**NRBP1 – Nuclear receptor-binding protein, Macaca fascicularis**

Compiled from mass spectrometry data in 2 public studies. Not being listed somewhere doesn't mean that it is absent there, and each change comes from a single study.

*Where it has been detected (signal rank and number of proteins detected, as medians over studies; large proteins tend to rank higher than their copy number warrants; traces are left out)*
- cerebral cortex | no. 2000 of 5300 (1 study)
- spinal cord | no. 2900 of 5200 (1 study)

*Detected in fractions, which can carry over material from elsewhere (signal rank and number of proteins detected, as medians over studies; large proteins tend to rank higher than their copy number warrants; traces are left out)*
- cerebral cortex, synaptosomes | no. 2000 of 7900 (1 study)